# PRICKLE3 (Prickle planar cell polarity protein 3) in Homo sapiens

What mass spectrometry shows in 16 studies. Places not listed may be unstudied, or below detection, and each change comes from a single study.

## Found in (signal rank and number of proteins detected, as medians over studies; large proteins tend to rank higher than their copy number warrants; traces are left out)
- A549 cells — no. 4300 of 7600 (2 studies, 3600 to 5000)
- HCT116 cells — no. 6000 of 11000 (1 study)
- KBM-7 cells — no. 5000 of 7500 (1 study)
- Huh7 cells — no. 6800 of 11000 (1 study)
- 1321N1 cells — no. 7400 of 11000 (1 study)

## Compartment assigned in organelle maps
- plasma membrane — U2OS cells

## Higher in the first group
- human Calu-3 lung adenocarcinoma cells; alpha variant SARS-CoV-2 (7 days) vs not infected: 1.3x (n=3)
- early-stage non-small cell lung cancer tumours; squamous cell carcinoma vs adenocarcinoma: 1.3x (n=32)

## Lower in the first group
- human MCF7 breast cancer cells; long-term estrogen deprivation vs parental regular medium: 2.1x (n=3)
- human PANC-1 pancreatic carcinoma cells; vvDD-IL15 vaccinia virus infection vs mock: 1.3x (n=4)
- human PSN1 pancreatic cancer cells; JNJ-64619178 plus indisulam (96 h) vs DMSO: 1.6x (n=8)
- human SW1222 colorectal cancer cells; acidic pH 6.4 vs pH 7.4, both in hypoxia: 1.7x (n=3)

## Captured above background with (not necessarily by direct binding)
- anti-IGF2BP3 or control IgG immunoprecipitates from human HCT116 cells; anti-IGF2BP3 pull-down vs control IgG, DMSO vehicle: quantified only in IGF2BP3 DMSO (n=3)
- anti-IGF2BP3 or control IgG immunoprecipitates from human HCT116 cells; anti-IGF2BP3 pull-down with RNase wash vs control IgG, DMSO vehicle: quantified only in IGF2BP3 DMSO RNase (n=3)
- streptavidin pull-downs of biotinylated proteins from human HEK293 T-REx cells expressing miniTurboID-V5; PRICKLE3 miniTurboID vs miniTurboID alone: quantified only in PRICKLE3 bait (n=5)

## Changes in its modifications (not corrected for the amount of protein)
- S437 phosphorylation (O43900): human cardiac myocytes (HCM) in culture; 10% serum (10 min) vs untreated: 2x higher (n=4)
- S437 phosphorylation (O43900): human pancreatic tissue; pancreatic tumor vs non-tumor tissue: 4.5x higher (n=15)
- S453 phosphorylation (O43900): human ML-1 cells; 10% serum (10 min) vs untreated: 3.1x higher (n=4)
- S475 phosphorylation (O43900): human BT-474 cells; 10% serum (10 min) vs untreated: 3.1x lower (n=4)
- S475 phosphorylation (O43900): human cardiac myocytes (HCM) in culture; 10% serum (10 min) vs untreated: 2.1x lower (n=4)
- S482 phosphorylation (O43900): human BL-2 Burkitt lymphoma cells; 30 min anti-IgM stimulation vs unstimulated, both with DMSO solvent: 2.1x higher (n=2)
- Y119 phosphorylation (O43900): human DLD-1 cells; 10% serum (10 min) vs untreated: 2.8x higher (n=4)